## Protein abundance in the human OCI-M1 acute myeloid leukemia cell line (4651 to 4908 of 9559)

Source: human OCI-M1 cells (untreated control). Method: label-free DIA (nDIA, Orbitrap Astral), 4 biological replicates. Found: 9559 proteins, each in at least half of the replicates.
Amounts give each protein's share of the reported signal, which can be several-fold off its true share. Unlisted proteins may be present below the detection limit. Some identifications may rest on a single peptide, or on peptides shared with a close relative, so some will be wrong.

• CNNM4, Metal transporter CNNM4; 21 ppm
• RNF25, E3 ubiquitin-protein ligase RNF25; 21 ppm
• POLR2J, DNA-directed RNA polymerase II subunit RPB11-a; 21 ppm
• SMARCA2, SWI/SNF-related matrix-associated actin-dependent regulator of chromatin subfamily A member 2; 21 ppm
• PFKFB3, 6-phosphofructo-2-kinase/fructose-2,6-bisphosphatase 3; 21 ppm
• GSKIP, GSK3B-interacting protein; 21 ppm
• RHBDD2, Rhomboid domain-containing protein 2; 21 ppm
• ODR4, Protein odr-4 homolog; 21 ppm
• CALB2, Calretinin; 21 ppm
• MTFR1L, Mitochondrial fission regulator 1-like; 21 ppm
• LHPP, Phospholysine phosphohistidine inorganic pyrophosphate phosphatase; 21 ppm
• ZNF830, Zinc finger protein 830; 21 ppm
• WRAP53, Telomerase Cajal body protein 1; 21 ppm
• RXRB, Retinoic acid receptor RXR-beta; 21 ppm
• SPATS2, Spermatogenesis-associated serine-rich protein 2; 21 ppm
• UBR2, E3 ubiquitin-protein ligase UBR2; 21 ppm
• POGLUT3, Protein O-glucosyltransferase 3; 21 ppm
• RSBN1L, Lysine-specific demethylase RSBN1L; 21 ppm
• SC5D, Lathosterol oxidase; 21 ppm
• COX19, Cytochrome c oxidase assembly protein COX19; 21 ppm
• NEDD1, Protein NEDD1; 21 ppm
• RINT1, RAD50-interacting protein 1; 21 ppm
• C9orf78, Splicing factor C9orf78; 21 ppm
• RIOK2, Serine/threonine-protein kinase RIO2; 21 ppm
• TMUB1, Transmembrane and ubiquitin-like domain-containing protein 1; 21 ppm
• DMXL2, DmX-like protein 2; 21 ppm, seen in 3 of 4
• CANT1, Soluble calcium-activated nucleotidase 1; 21 ppm
• MOB2, MOB kinase activator 2; 21 ppm
• RNF14, E3 ubiquitin-protein ligase RNF14; 21 ppm
• NAXD, ATP-dependent (S)-NAD(P)H-hydrate dehydratase; 21 ppm
• PRCC, Proline-rich protein PRCC; 21 ppm
• NCBP2AS2, Protein NCBP2AS2; 20 ppm
• CREG1, Protein CREG1; 20 ppm
• TMEM70, Transmembrane protein 70, mitochondrial; 20 ppm
• MTMR7, Phosphatidylinositol-3-phosphate phosphatase MTMR7; 20 ppm
• MPHOSPH8, M-phase phosphoprotein 8; 20 ppm
• LYRM2, LYR motif-containing protein 2; 20 ppm
• ARSB, Arylsulfatase B; 20 ppm
• IRAG2, Inositol 1,4,5-triphosphate receptor associated 2; 20 ppm
• DYM, Dymeclin; 20 ppm
• LIMD2, LIM domain-containing protein 2; 20 ppm
• PPP1R9B, Neurabin-2; 20 ppm
• RAB4A, Ras-related protein Rab-4A; 20 ppm
• FER, Tyrosine-protein kinase Fer; 20 ppm
• PRPF39, Pre-mRNA-processing factor 39; 20 ppm
• VPS72, Vacuolar protein sorting-associated protein 72 homolog; 20 ppm
• NSMCE4A, Non-structural maintenance of chromosomes element 4 homolog A; 20 ppm
• SUGP2, SURP and G-patch domain-containing protein 2; 20 ppm
• PHACTR4, Phosphatase and actin regulator 4; 20 ppm
• CLCC1, Chloride channel CLIC-like protein 1; 20 ppm
• TOP3B, DNA topoisomerase 3-beta-1; 20 ppm
• TMLHE, Trimethyllysine dioxygenase, mitochondrial; 20 ppm
• CLIC5, Chloride intracellular channel protein 5; 20 ppm
• CAND2, Cullin-associated NEDD8-dissociated protein 2; 20 ppm
• ARB2A, Cotranscriptional regulator ARB2A; 20 ppm
• HEXIM1, Protein HEXIM1; 20 ppm
• MAEA, E3 ubiquitin-protein transferase MAEA; 20 ppm
• SLC25A32, Solute carrier family 25 member 32; 20 ppm
• ADAM17, Disintegrin and metalloproteinase domain-containing protein 17; 20 ppm
• DCAF11, DDB1- and CUL4-associated factor 11; 20 ppm
• FTO, Alpha-ketoglutarate-dependent dioxygenase FTO; 20 ppm
• YIPF3, Protein YIPF3; 20 ppm
• GPN3, GPN-loop GTPase 3; 20 ppm
• RALGAPB, Ral GTPase-activating protein subunit beta; 20 ppm
• DCAF1, DDB1- and CUL4-associated factor 1; 20 ppm
• FBXO30, F-box only protein 30; 20 ppm
• EHBP1L1, EH domain-binding protein 1-like protein 1; 20 ppm
• SLC39A10, Zinc transporter ZIP10; 20 ppm
• PARS2, Probable proline--tRNA ligase, mitochondrial; 20 ppm
• SCAF1, Splicing factor, arginine/serine-rich 19; 20 ppm
• APOL3, Apolipoprotein L3; 20 ppm
• SLU7, Pre-mRNA-splicing factor SLU7; 20 ppm
• BRD2, Bromodomain-containing protein 2; 20 ppm
• TIMM22, Mitochondrial import inner membrane translocase subunit Tim22; 20 ppm
• XIAP, E3 ubiquitin-protein ligase XIAP; 20 ppm
• ALKBH6, Probable RNA/DNA demethylase ALKBH6; 20 ppm
• AGAP3, Arf-GAP with GTPase, ANK repeat and PH domain-containing protein 3; 20 ppm
• PIGX, GPI alpha-1,4-mannosyltransferase I, stabilizing subunit; 20 ppm, seen in 2 of 4
• GGA3, ADP-ribosylation factor-binding protein GGA3; 20 ppm
• SYNJ1, Synaptojanin-1; 20 ppm
• AGRN, Agrin; 20 ppm
• OIP5, Protein Mis18-beta; 20 ppm
• SPEN, Msx2-interacting protein; 20 ppm
• MAN1B1, Endoplasmic reticulum mannosyl-oligosaccharide 1,2-alpha-mannosidase; 20 ppm
• EDIL3, EGF-like repeat and discoidin I-like domain-containing protein 3; 20 ppm
• PIP4P1, Type 1 phosphatidylinositol 4,5-bisphosphate 4-phosphatase; 20 ppm
• NPC1, NPC intracellular cholesterol transporter 1; 20 ppm
• TRIT1, tRNA dimethylallyltransferase; 20 ppm
• CABIN1, Calcineurin-binding protein cabin-1; 20 ppm
• DNMT3A, DNA (cytosine-5)-methyltransferase 3A; 20 ppm
• SKA1, SKA complex subunit 1; 20 ppm
• SS18, Protein SSXT; 20 ppm
• SUGP1, SURP and G-patch domain-containing protein 1; 20 ppm
• PUDP, Pseudouridine-5'-phosphatase; 20 ppm
• APTX, Aprataxin; 20 ppm
• LENG8, Leukocyte receptor cluster member 8; 20 ppm
• ITPRID2, Protein ITPRID2; 20 ppm
• TMPPE, Transmembrane protein with metallophosphoesterase domain; 20 ppm
• HPS6, BLOC-2 complex member HPS6; 20 ppm
• RTF2, Replication termination factor 2; 20 ppm
• RTN2, Reticulon-2; 20 ppm
• CYP20A1, Cytochrome P450 20A1; 20 ppm
• STEEP1, STING ER exit protein; 20 ppm
• COL23A1, Collagen alpha-1(XXIII) chain; 20 ppm
• ACTR5, Actin-related protein 5; 20 ppm
• C1orf50, Uncharacterized protein C1orf50; 20 ppm
• FAM168B, Myelin-associated neurite-outgrowth inhibitor; 20 ppm
• CTCF, Transcriptional repressor CTCF; 20 ppm
• USP34, Ubiquitin carboxyl-terminal hydrolase 34; 20 ppm
• DCP2, m7GpppN-mRNA hydrolase; 20 ppm
• NOL8, Nucleolar protein 8; 20 ppm
• THAP11, THAP domain-containing protein 11; 20 ppm
• DNTTIP1, Deoxynucleotidyltransferase terminal-interacting protein 1; 20 ppm
• TRIM11, E3 ubiquitin-protein ligase TRIM11; 20 ppm
• POGLUT2, Protein O-glucosyltransferase 2; 20 ppm
• BRIP1, Fanconi anemia group J protein; 20 ppm
• NRDE2, Nuclear exosome regulator NRDE2; 20 ppm
• GMFG, Glia maturation factor gamma; 20 ppm
• BPGM, Bisphosphoglycerate mutase; 20 ppm
• GFM2, Ribosome-releasing factor 2, mitochondrial; 20 ppm
• WARS2, Tryptophan--tRNA ligase, mitochondrial; 20 ppm
• VPS39, Vam6/Vps39-like protein; 20 ppm
• PEX16, Peroxisomal membrane protein PEX16; 20 ppm
• HELZ, Probable helicase with zinc finger domain; 20 ppm
• POLB, DNA polymerase beta; 20 ppm
• TJAP1, Tight junction-associated protein 1; 20 ppm
• RAPGEF2, Rap guanine nucleotide exchange factor 2; 20 ppm
• SNRNP27, U4/U6.U5 small nuclear ribonucleoprotein 27 kDa protein; 20 ppm
• ZFC3H1, Zinc finger C3H1 domain-containing protein; 20 ppm
• POLR2K, DNA-directed RNA polymerases I, II, and III subunit RPABC4; 20 ppm
• EHMT2, Histone-lysine N-methyltransferase EHMT2; 20 ppm
• SLC25A15, Mitochondrial ornithine transporter 1; 20 ppm
• RNF123, E3 ubiquitin-protein ligase RNF123; 20 ppm
• RPUSD3, Mitochondrial mRNA pseudouridine synthase RPUSD3; 20 ppm
• ATG13, Autophagy-related protein 13; 20 ppm
• VEZF1, Vascular endothelial zinc finger 1; 20 ppm
• ST3GAL1, CMP-N-acetylneuraminate-beta-galactosamide-alpha-2,3-sialyltransferase 1; 20 ppm
• RSAD1, Radical S-adenosyl methionine domain-containing protein 1, mitochondrial; 20 ppm
• ZNF346, Zinc finger protein 346; 20 ppm
• SELENOK, Selenoprotein K; 20 ppm
• TXNDC15, Thioredoxin domain-containing protein 15; 20 ppm
• EEF1AKMT2, EEF1A lysine methyltransferase 2; 19 ppm
• PPIP5K1, Inositol hexakisphosphate and diphosphoinositol-pentakisphosphate kinase 1; 19 ppm
• RPUSD4, Pseudouridylate synthase RPUSD4, mitochondrial; 19 ppm
• KIT, Mast/stem cell growth factor receptor Kit; 19 ppm
• ZNF140, Zinc finger protein 140; 19 ppm
• PMF1, Polyamine-modulated factor 1; 19 ppm
• LMBR1, Limb region 1 protein homolog; 19 ppm
• SHKBP1, SH3KBP1-binding protein 1; 19 ppm
• TBC1D22B, TBC1 domain family member 22B; 19 ppm
• CASK, Peripheral plasma membrane protein CASK; 19 ppm
• SFXN4, Sideroflexin-4; 19 ppm
• DNAAF10, Dynein axonemal assembly factor 10; 19 ppm
• MBD1, Methyl-CpG-binding domain protein 1; 19 ppm
• ZCRB1, Zinc finger CCHC-type and RNA-binding motif-containing protein 1; 19 ppm
• THEMIS2, Protein THEMIS2; 19 ppm
• COQ3, Ubiquinone biosynthesis O-methyltransferase, mitochondrial; 19 ppm
• CRIP2, Cysteine-rich protein 2; 19 ppm
• ANKRD52, Serine/threonine-protein phosphatase 6 regulatory ankyrin repeat subunit C; 19 ppm
• SETD3, Actin-histidine N-methyltransferase; 19 ppm
• ALG11, GDP-Man:Man(3)GlcNAc(2)-PP-Dol alpha-1,2-mannosyltransferase; 19 ppm
• DERL2, Derlin-2; 19 ppm
• TM7SF3, Transmembrane 7 superfamily member 3; 19 ppm
• PIK3AP1, Phosphoinositide 3-kinase adapter protein 1; 19 ppm
• PCIF1, mRNA (2'-O-methyladenosine-N(6)-)-methyltransferase; 19 ppm
• MAPK8, Mitogen-activated protein kinase 8; 19 ppm
• FASTKD3, FAST kinase domain-containing protein 3, mitochondrial; 19 ppm
• PMS1, PMS1 protein homolog 1; 19 ppm
• TRUB2, Pseudouridylate synthase TRUB2, mitochondrial; 19 ppm
• STX8, Syntaxin-8; 19 ppm
• SLC12A4, Solute carrier family 12 member 4; 19 ppm
• ASPM, Abnormal spindle-like microcephaly-associated protein; 19 ppm
• SULT1E1, Sulfotransferase 1E1; 19 ppm
• SPDL1, Protein Spindly; 19 ppm
• TTF2, Transcription termination factor 2; 19 ppm
• TWNK, Twinkle mtDNA helicase; 19 ppm
• BRD3, Bromodomain-containing protein 3; 19 ppm
• TRABD, TraB domain-containing protein; 19 ppm
• EMC6, ER membrane protein complex subunit 6; 19 ppm
• ARHGEF12, Rho guanine nucleotide exchange factor 12; 19 ppm
• UCKL1, Uridine-cytidine kinase-like 1; 19 ppm
• GPD1L, Glycerol-3-phosphate dehydrogenase 1-like protein; 19 ppm
• MTERF4, Transcription termination factor 4, mitochondrial; 19 ppm
• OXNAD1, Oxidoreductase NAD-binding domain-containing protein 1; 19 ppm
• NOM1, Nucleolar MIF4G domain-containing protein 1; 19 ppm
• AMFR, E3 ubiquitin-protein ligase AMFR; 19 ppm
• NDUFAF5, Arginine-hydroxylase NDUFAF5, mitochondrial; 19 ppm
• MIER1, Mesoderm induction early response protein 1; 19 ppm
• ATE1, Arginyl-tRNA--protein transferase 1; 19 ppm
• AGPAT2, 1-acyl-sn-glycerol-3-phosphate acyltransferase beta; 19 ppm
• PLCG2, 1-phosphatidylinositol 4,5-bisphosphate phosphodiesterase gamma-2; 19 ppm
• CNBP, CCHC-type zinc finger nucleic acid binding protein; 19 ppm
• RAB12, Ras-related protein Rab-12; 19 ppm
• VPS13D, Intermembrane lipid transfer protein VPS13D; 19 ppm
• CETN1, Centrin-1; 19 ppm
• KAT7, Histone acetyltransferase KAT7; 19 ppm
• CD99L2, CD99 antigen-like protein 2; 19 ppm
• TGOLN2, Trans-Golgi network integral membrane protein 2; 19 ppm
• YEATS4, YEATS domain-containing protein 4; 19 ppm
• LRRC8A, Volume-regulated anion channel subunit LRRC8A; 19 ppm
• ANKRD13A, Ankyrin repeat domain-containing protein 13A; 19 ppm
• KATNA1, Katanin p60 ATPase-containing subunit A1; 19 ppm
• PVR, Poliovirus receptor; 19 ppm
• WASL, Actin nucleation-promoting factor WASL; 19 ppm
• TASOR, Protein TASOR; 19 ppm
• IRAK1, Interleukin-1 receptor-associated kinase 1; 19 ppm
• DHX35, Probable ATP-dependent RNA helicase DHX35; 19 ppm
• MGA, MAX gene-associated protein; 19 ppm
• PHF8, Histone lysine demethylase PHF8; 19 ppm
• SMARCD1, SWI/SNF-related matrix-associated actin-dependent regulator of chromatin subfamily D member 1; 19 ppm
• SMIM20, Small integral membrane protein 20; 19 ppm
• DLGAP4, Disks large-associated protein 4; 19 ppm
• CHTF8, Chromosome transmission fidelity protein 8 homolog; 19 ppm
• COG3, Conserved oligomeric Golgi complex subunit 3; 19 ppm
• CYTH2, Cytohesin-2; 19 ppm
• ARHGAP45, Rho GTPase-activating protein 45; 19 ppm
• MAP3K4, Mitogen-activated protein kinase kinase kinase 4; 19 ppm
• UNC119B, Protein unc-119 homolog B; 19 ppm
• BSDC1, BSD domain-containing protein 1; 19 ppm
• TMBIM1, Protein lifeguard 3; 19 ppm
• ZBTB10, Zinc finger and BTB domain-containing protein 10; 19 ppm
• RNF5, E3 ubiquitin-protein ligase RNF5; 19 ppm
• IAH1, Isoamyl acetate-hydrolyzing esterase 1 homolog; 19 ppm
• TMBIM6, Bax inhibitor 1; 19 ppm
• BMP2K, BMP-2-inducible protein kinase; 19 ppm
• ZNF318, Zinc finger protein 318; 19 ppm
• TYK2, Non-receptor tyrosine-protein kinase TYK2; 19 ppm
• ZNF148, Zinc finger protein 148; 19 ppm
• AP4S1, AP-4 complex subunit sigma-1; 19 ppm
• KYNU, Kynureninase; 19 ppm
• MED27, Mediator of RNA polymerase II transcription subunit 27; 19 ppm
• B4GALT7, Beta-1,4-galactosyltransferase 7; 19 ppm
• CAVIN1, Caveolae-associated protein 1; 19 ppm
• FAM234A, Protein FAM234A; 19 ppm
• TMEM41B, Transmembrane protein 41B; 19 ppm
• SEPTIN8, Septin-8; 19 ppm
• AKAP17A, A-kinase anchor protein 17A; 19 ppm
• DPH6, Diphthine--ammonia ligase; 19 ppm
• FUCA1, Tissue alpha-L-fucosidase; 19 ppm
• PKN2, Serine/threonine-protein kinase N2; 19 ppm
• TRIM27, Zinc finger protein RFP; 19 ppm
• SYNRG, Synergin gamma; 19 ppm
• LIX1L, LIX1-like protein; 19 ppm
• RAI14, Ankycorbin; 19 ppm
• NCS1, Neuronal calcium sensor 1; 19 ppm
• NFYB, Nuclear transcription factor Y subunit beta; 19 ppm
• ICOSLG, ICOS ligand; 19 ppm
• TMTC3, Protein O-mannosyl-transferase TMTC3; 19 ppm
• IKZF3, Zinc finger protein Aiolos; 19 ppm
• CLEC16A, Protein CLEC16A; 19 ppm
• MAFG, Transcription factor MafG; 19 ppm
• CXorf38, Uncharacterized protein CXorf38; 19 ppm
• VTI1B, Vesicle transport through interaction with t-SNAREs homolog 1B; 19 ppm
• DNAJC21, DnaJ homolog subfamily C member 21; 19 ppm
• VKORC1, Vitamin K epoxide reductase complex subunit 1; 19 ppm
• DYRK1B, Dual specificity tyrosine-phosphorylation-regulated kinase 1B; 19 ppm
• MAP2K6, Dual specificity mitogen-activated protein kinase kinase 6; 19 ppm
• NFATC2, Nuclear factor of activated T-cells, cytoplasmic 2; 19 ppm